**Proteins in human cerebrospinal fluid from a Down syndrome and Alzheimer's disease cohort [1-212 of 1061]**

Cerebrospinal fluid was collected by lumbar puncture from participants in a cohort of adults with Down syndrome at stages ranging from asymptomatic to Alzheimer's dementia, and from comparison individuals. Samples from all groups are combined here. Almost everyone with Down syndrome, which is caused by an extra copy of chromosome 21, develops Alzheimer's disease by mid to late life, partly because the amyloid precursor protein gene lies on that chromosome. Proteins were labelled with isobaric tags and quantified by mass spectrometry.

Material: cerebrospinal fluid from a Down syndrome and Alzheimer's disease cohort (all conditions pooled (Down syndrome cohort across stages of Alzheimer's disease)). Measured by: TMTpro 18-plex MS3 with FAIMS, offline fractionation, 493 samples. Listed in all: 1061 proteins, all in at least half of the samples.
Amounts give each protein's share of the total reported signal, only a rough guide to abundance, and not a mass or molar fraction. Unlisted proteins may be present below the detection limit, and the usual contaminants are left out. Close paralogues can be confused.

| rank | gene | description | amount (ppm) | detected in |
| --- | --- | --- | --- | --- |
| 1 | ALB | Albumin | 98000 | 493/493 |
| 2 | C3 | Complement C3 | 32000 | 493/493 |
| 3 | TF | Serotransferrin | 30000 | 493/493 |
| 4 | SERPINA1 | Alpha-1-antitrypsin | 22000 | 493/493 |
| 5 | APOE | Apolipoprotein E | 13000 | 493/493 |
| 6 | APOA1 | Apolipoprotein A-I | 12000 | 493/493 |
| 7 | GC | Vitamin D-binding protein | 12000 | 493/493 |
| 8 | A2M | Alpha-2-macroglobulin | 11000 | 493/493 |
| 9 | CHGB | Secretogranin-1 | 11000 | 493/493 |
| 10 | FN1 | Fibronectin | 8500 | 493/493 |
| 11 | CLU | Clusterin | 8500 | 493/493 |
| 12 | APOD | Apolipoprotein D | 8000 | 493/493 |
| 13 | GSN | Gelsolin | 7800 | 493/493 |
| 14 | SERPINC1 | Antithrombin-III | 7600 | 493/493 |
| 15 | CFB | Complement factor B | 7400 | 493/493 |
| 16 | SPARCL1 | SPARC-like protein 1 | 7300 | 493/493 |
| 17 | PTGDS | Prostaglandin-H2 D-isomerase | 7200 | 493/493 |
| 18 | SERPINF1 | Pigment epithelium-derived factor | 6900 | 493/493 |
| 19 | CFH | Complement factor H | 6800 | 493/493 |
| 20 | AFM | Afamin | 6500 | 493/493 |
| 21 | APOA4 | Apolipoprotein A-IV | 6400 | 493/493 |
| 22 | SCG3 | Secretogranin-3 | 6200 | 493/493 |
| 23 | CP | Ceruloplasmin | 6200 | 493/493 |
| 24 | APLP1 | Amyloid beta precursor like protein 1 | 6100 | 493/493 |
| 25 | KNG1 | Kininogen-1 | 6100 | 493/493 |
| 26 | HPX | Hemopexin | 6100 | 493/493 |
| 27 | APP | Amyloid-beta precursor protein | 5800 | 493/493 |
| 28 | PSAP | Prosaposin | 5700 | 493/493 |
| 29 | ENPP2 | Autotaxin | 5500 | 493/493 |
| 30 | CST3 | Cystatin-C | 5500 | 493/493 |
| 31 | CHGA | Chromogranin-A | 5400 | 493/493 |
| 32 | P0DOX5 | Immunoglobulin gamma-1 heavy chain | 5200 | 493/493 |
| 33 | AGT | Angiotensinogen | 5100 | 493/493 |
| 34 | CLSTN1 | Calsyntenin-1 | 5000 | 493/493 |
| 35 | CNDP1 | Beta-Ala-His dipeptidase | 4900 | 493/493 |
| 36 | FGA | Fibrinogen alpha chain | 4800 | 493/493 |
| 37 | PLG | Plasminogen | 4800 | 493/493 |
| 38 | C5 | Complement C5 | 4700 | 493/493 |
| 39 | FCGBP | IgGFc-binding protein | 4700 | 493/493 |
| 40 | NELL2 | Protein kinase C-binding protein NELL2 | 4600 | 493/493 |
| 41 | CNTN1 | Contactin-1 | 4500 | 493/493 |
| 42 | ITIH4 | Inter-alpha-trypsin inhibitor heavy chain H4 | 4400 | 493/493 |
| 43 | AHSG | Alpha-2-HS-glycoprotein | 4400 | 493/493 |
| 44 | NCAM1 | Neural cell adhesion molecule 1 | 4300 | 493/493 |
| 45 | F5 | Coagulation factor V | 4300 | 493/493 |
| 46 | NRCAM | Neuronal cell adhesion molecule | 4200 | 493/493 |
| 47 | CHL1 | Neural cell adhesion molecule L1-like protein | 4100 | 493/493 |
| 48 | APOB | Apolipoprotein B-100 | 3900 | 493/493 |
| 49 | SCG2 | Secretogranin-2 | 3900 | 493/493 |
| 50 | SERPINA3 | Alpha-1-antichymotrypsin | 3900 | 493/493 |
| 51 | ORM1 | Alpha-1-acid glycoprotein 1 | 3800 | 493/493 |
| 52 | C7 | Complement component C7 | 3800 | 493/493 |
| 53 | HP | Haptoglobin | 3800 | 493/493 |
| 54 | PAM | Peptidyl-glycine alpha-amidating monooxygenase | 3600 | 493/493 |
| 55 | TTR | Transthyretin | 3600 | 493/493 |
| 56 | SERPING1 | Plasma protease C1 inhibitor | 3600 | 493/493 |
| 57 | IGFBP7 | Insulin-like growth factor-binding protein 7 | 3600 | 493/493 |
| 58 | NRXN3 | Neurexin-3 | 3500 | 493/493 |
| 59 | FGG | Fibrinogen gamma chain | 3500 | 493/493 |
| 60 | EFEMP1 | EGF-containing fibulin-like extracellular matrix protein 1 | 3400 | 493/493 |
| 61 | NCAM2 | Neural cell adhesion molecule 2 | 3300 | 493/493 |
| 62 | FBLN1 | Fibulin-1 | 3200 | 493/493 |
| 63 | F2 | Prothrombin | 3200 | 493/493 |
| 64 | FAT2 | Protocadherin Fat 2 | 3200 | 493/493 |
| 65 | AZGP1 | Zinc-alpha-2-glycoprotein | 3200 | 493/493 |
| 66 | C6 | Complement component C6 | 3200 | 493/493 |
| 67 | SERPIND1 | Heparin cofactor 2 | 3100 | 493/493 |
| 68 | OGN | Mimecan | 3100 | 493/493 |
| 69 | C9 | Complement component C9 | 3100 | 493/493 |
| 70 | COL6A1 | Collagen alpha-1(VI) chain | 3000 | 493/493 |
| 71 | CTSD | Cathepsin D | 2900 | 493/493 |
| 72 | PTPRZ1 | Receptor-type tyrosine-protein phosphatase zeta | 2900 | 493/493 |
| 73 | VGF | Neurosecretory protein VGF | 2800 | 493/493 |
| 74 | APOA2 | Apolipoprotein A-II | 2800 | 493/493 |
| 75 | C1R | Complement C1r subcomponent | 2800 | 493/493 |
| 76 | ITIH2 | Inter-alpha-trypsin inhibitor heavy chain H2 | 2700 | 493/493 |
| 77 | B2M | Beta-2-microglobulin | 2700 | 493/493 |
| 78 | KLK6 | Kallikrein-6 | 2700 | 493/493 |
| 79 | IGHA1 | Immunoglobulin heavy constant alpha 1 | 2600 | 493/493 |
| 80 | HSPG2 | Basement membrane-specific heparan sulfate proteoglycan core protein | 2600 | 493/493 |
| 81 | C1S | Complement C1s subcomponent | 2600 | 493/493 |
| 82 | CACNA2D1 | Voltage-dependent calcium channel subunit alpha-2/delta-1 | 2600 | 493/493 |
| 83 | APLP2 | Amyloid beta precursor like protein 2 | 2600 | 493/493 |
| 84 | FAM3C | Protein FAM3C | 2600 | 493/493 |
| 85 | CNTNAP4 | Contactin-associated protein-like 4 | 2600 | 493/493 |
| 86 | CNTN2 | Contactin-2 | 2600 | 493/493 |
| 87 | NPC2 | NPC intracellular cholesterol transporter 2 | 2600 | 493/493 |
| 88 | C2 | Complement C2 | 2500 | 493/493 |
| 89 | CFI | Complement factor I | 2500 | 493/493 |
| 90 | PKM | Pyruvate kinase PKM | 2500 | 493/493 |
| 91 | DKK3 | Dickkopf-related protein 3 | 2400 | 493/493 |
| 92 | RELN | Reelin | 2400 | 493/493 |
| 93 | CHI3L1 | Chitinase-3-like protein 1 | 2200 | 493/493 |
| 94 | ORM2 | Alpha-1-acid glycoprotein 2 | 2200 | 492/493 |
| 95 | SERPINA7 | Thyroxine-binding globulin | 2200 | 493/493 |
| 96 | LRP1 | Prolow-density lipoprotein receptor-related protein 1 | 2200 | 493/493 |
| 97 | NUCB1 | Nucleobindin-1 | 2100 | 493/493 |
| 98 | NPTXR | Neuronal pentraxin receptor | 2100 | 493/493 |
| 99 | APOH | Beta-2-glycoprotein 1 | 2100 | 493/493 |
| 100 | NRXN2 | Neurexin-2 | 2100 | 493/493 |
| 101 | CPE | Carboxypeptidase E | 2000 | 493/493 |
| 102 | LGALS3BP | Galectin-3-binding protein | 2000 | 493/493 |
| 103 | COL6A3 | Collagen alpha-3(VI) chain | 2000 | 493/493 |
| 104 | FGB | Fibrinogen beta chain | 2000 | 493/493 |
| 105 | HRG | Histidine-rich glycoprotein | 2000 | 493/493 |
| 106 | LUM | Lumican | 2000 | 493/493 |
| 107 | RBP4 | Retinol-binding protein 4 | 2000 | 493/493 |
| 108 | NPTX1 | Neuronal pentraxin-1 | 2000 | 493/493 |
| 109 | COL1A1 | Collagen alpha-1(I) chain | 1900 | 493/493 |
| 110 | ECM1 | Extracellular matrix protein 1 | 1900 | 493/493 |
| 111 | A1BG | Alpha-1B-glycoprotein | 1800 | 493/493 |
| 112 | MMP2 | 72 kDa type IV collagenase | 1800 | 493/493 |
| 113 | SOD1 | Superoxide dismutase [Cu-Zn] | 1800 | 493/493 |
| 114 | SERPINF2 | Alpha-2-antiplasmin | 1800 | 493/493 |
| 115 | UBA52 | Ubiquitin-ribosomal protein eL40 fusion protein | 1800 | 493/493 |
| 116 | GM2A | Ganglioside GM2 activator | 1800 | 493/493 |
| 117 | PROS1 | Vitamin K-dependent protein S | 1800 | 493/493 |
| 118 | VTN | Vitronectin | 1800 | 493/493 |
| 119 | NFASC | Neurofascin | 1800 | 493/493 |
| 120 | SPP1 | Osteopontin | 1700 | 493/493 |
| 121 | SERPINA4 | Kallistatin | 1700 | 493/493 |
| 122 | TGOLN2 | Trans-Golgi network integral membrane protein 2 | 1700 | 493/493 |
| 123 | CLEC3B | Tetranectin | 1700 | 493/493 |
| 124 | PRNP | Major prion protein | 1700 | 493/493 |
| 125 | CRTAC1 | Cartilage acidic protein 1 | 1700 | 493/493 |
| 126 | BTD | Biotinidase | 1700 | 493/493 |
| 127 | LRG1 | Leucine-rich alpha-2-glycoprotein | 1700 | 493/493 |
| 128 | SERPINI1 | Neuroserpin | 1700 | 493/493 |
| 129 | PLTP | Phospholipid transfer protein | 1700 | 493/493 |
| 130 | ALCAM | CD166 antigen | 1700 | 493/493 |
| 131 | IGHM | Immunoglobulin heavy constant mu | 1600 | 493/493 |
| 132 | CDH13 | Cadherin-13 | 1600 | 493/493 |
| 133 | PCOLCE | Procollagen C-endopeptidase enhancer 1 | 1600 | 493/493 |
| 134 | KLKB1 | Plasma kallikrein | 1600 | 493/493 |
| 135 | CDH2 | Cadherin-2 | 1600 | 493/493 |
| 136 | PRG4 | Proteoglycan 4 | 1600 | 493/493 |
| 137 | SERPINA6 | Corticosteroid-binding globulin | 1600 | 493/493 |
| 138 | CALR | Calreticulin | 1600 | 493/493 |
| 139 | EPHA4 | Ephrin type-A receptor 4 | 1600 | 493/493 |
| 140 | SEMA7A | Semaphorin-7A | 1600 | 493/493 |
| 141 | LAMA2 | Laminin subunit alpha-2 | 1600 | 493/493 |
| 142 | LSAMP | Limbic system-associated membrane protein | 1600 | 493/493 |
| 143 | OMG | Oligodendrocyte-myelin glycoprotein | 1500 | 493/493 |
| 144 | BCAN | Brevican core protein | 1500 | 493/493 |
| 145 | RNASET2 | Ribonuclease T2 | 1500 | 493/493 |
| 146 | LDHB | L-lactate dehydrogenase B chain | 1500 | 493/493 |
| 147 | IGHG2 | Immunoglobulin heavy constant gamma 2 | 1500 | 493/493 |
| 148 | MDH1 | Malate dehydrogenase, cytoplasmic | 1400 | 493/493 |
| 149 | PEBP1 | Phosphatidylethanolamine-binding protein 1 | 1400 | 493/493 |
| 150 | ART3 | Ecto-ADP-ribosyltransferase 3 | 1400 | 493/493 |
| 151 | NEO1 | Neogenin | 1400 | 493/493 |
| 152 | FUCA2 | Plasma alpha-L-fucosidase | 1400 | 493/493 |
| 153 | CADM3 | Cell adhesion molecule 3 | 1400 | 493/493 |
| 154 | ITIH1 | Inter-alpha-trypsin inhibitor heavy chain H1 | 1400 | 493/493 |
| 155 | GOT1 | Aspartate aminotransferase, cytoplasmic | 1400 | 493/493 |
| 156 | CD44 | CD44 antigen | 1400 | 492/493 |
| 157 | PI16 | Peptidase inhibitor 16 | 1300 | 493/493 |
| 158 | NRXN1 | Neurexin-1 | 1300 | 493/493 |
| 159 | C8B | Complement component C8 beta chain | 1300 | 493/493 |
| 160 | VCAM1 | Vascular cell adhesion protein 1 | 1300 | 493/493 |
| 161 | APOC1 | Apolipoprotein C-I | 1300 | 493/493 |
| 162 | SCG5 | Neuroendocrine protein 7B2 | 1300 | 493/493 |
| 163 | BASP1 | Brain acid soluble protein 1 | 1300 | 493/493 |
| 164 | LMAN2 | Vesicular integral-membrane protein VIP36 | 1300 | 493/493 |
| 165 | SIRPA | Tyrosine-protein phosphatase non-receptor type substrate 1 | 1300 | 493/493 |
| 166 | TNXB | Tenascin-X | 1300 | 493/493 |
| 167 | CNTNAP2 | Contactin-associated protein-like 2 | 1300 | 493/493 |
| 168 | IGLC2 | Immunoglobulin lambda constant 2 | 1200 | 493/493 |
| 169 | NBL1 | Neuroblastoma suppressor of tumorigenicity 1 | 1200 | 493/493 |
| 170 | F12 | Coagulation factor XII | 1200 | 493/493 |
| 171 | IGFBP2 | Insulin-like growth factor-binding protein 2 | 1200 | 493/493 |
| 172 | CD55 | Complement decay-accelerating factor | 1200 | 493/493 |
| 173 | GALNT2 | Polypeptide N-acetylgalactosaminyltransferase 2 | 1200 | 493/493 |
| 174 | ATRN | Attractin | 1200 | 493/493 |
| 175 | MEGF8 | Multiple epidermal growth factor-like domains protein 8 | 1200 | 493/493 |
| 176 | NTM | Neurotrimin | 1200 | 493/493 |
| 177 | FSTL1 | Follistatin-related protein 1 | 1200 | 493/493 |
| 178 | ITIH5 | Inter-alpha-trypsin inhibitor heavy chain H5 | 1200 | 493/493 |
| 179 | P0DOX8 | Immunoglobulin lambda-1 light chain | 1200 | 493/493 |
| 180 | SPOCK2 | Testican-2 | 1200 | 493/493 |
| 181 | MCAM | Cell surface glycoprotein MUC18 | 1200 | 493/493 |
| 182 | MAN2A2 | Alpha-mannosidase 2x | 1200 | 493/493 |
| 183 | NCAN | Neurocan core protein | 1200 | 493/493 |
| 184 | B4GAT1 | Beta-1,4-glucuronyltransferase 1 | 1100 | 493/493 |
| 185 | GPR37L1 | G-protein coupled receptor 37-like 1 | 1100 | 493/493 |
| 186 | IGHG3 | Immunoglobulin heavy constant gamma 3 | 1100 | 493/493 |
| 187 | HSPA5 | Endoplasmic reticulum chaperone BiP | 1100 | 493/493 |
| 188 | FGFR1 | Fibroblast growth factor receptor 1 | 1100 | 493/493 |
| 189 | C8A | Complement component C8 alpha chain | 1100 | 493/493 |
| 190 | SPARC | SPARC | 1100 | 493/493 |
| 191 | AMBP | Protein AMBP | 1100 | 493/493 |
| 192 | LRRC4B | Leucine-rich repeat-containing protein 4B | 1100 | 493/493 |
| 193 | TIMP2 | Metalloproteinase inhibitor 2 | 1100 | 493/493 |
| 194 | LY6H | Lymphocyte antigen 6H | 1100 | 493/493 |
| 195 | FSTL4 | Follistatin-related protein 4 | 1100 | 493/493 |
| 196 | IL6ST | Interleukin-6 receptor subunit beta | 1100 | 493/493 |
| 197 | L1CAM | Neural cell adhesion molecule L1 | 1100 | 493/493 |
| 198 | DAG1 | Dystroglycan 1 | 1100 | 493/493 |
| 199 | PPIA | Peptidyl-prolyl cis-trans isomerase A | 1100 | 493/493 |
| 200 | PON1 | Serum paraoxonase/arylesterase 1 | 1000 | 493/493 |
| 201 | PPIB | Peptidyl-prolyl cis-trans isomerase B | 1000 | 493/493 |
| 202 | TGFBI | Transforming growth factor-beta-induced protein ig-h3 | 1000 | 493/493 |
| 203 | IGHV3-7 | Immunoglobulin heavy variable 3-7 | 990 | 492/493 |
| 204 | CD163 | Scavenger receptor cysteine-rich type 1 protein M130 | 990 | 493/493 |
| 205 | ENO1 | Alpha-enolase | 990 | 493/493 |
| 206 | QSOX1 | Sulfhydryl oxidase 1 | 990 | 493/493 |
| 207 | HABP2 | Factor VII-activating protease | 990 | 493/493 |
| 208 | SPOCK1 | Testican-1 | 980 | 493/493 |
| 209 | IGFBP6 | Insulin-like growth factor-binding protein 6 | 980 | 493/493 |
| 210 | SCRG1 | Scrapie-responsive protein 1 | 980 | 493/493 |
| 211 | LAMB1 | Laminin subunit beta-1 | 970 | 493/493 |
| 212 | PCSK1N | ProSAAS | 970 | 493/493 |

Plasma-derived proteins lead the list, as expected for cerebrospinal fluid: albumin, transferrin, complement C3, alpha-1-antitrypsin and several apolipoproteins. Brain-derived proteins also rank high, including secretogranins, prostaglandin-H2 D-isomerase, cystatin C, amyloid precursor protein and its relative APLP1, and neural adhesion molecules such as NCAM1, NRCAM and contactin-1. Some participants gave cerebrospinal fluid more than once, so the samples come from fewer individuals than their number suggests.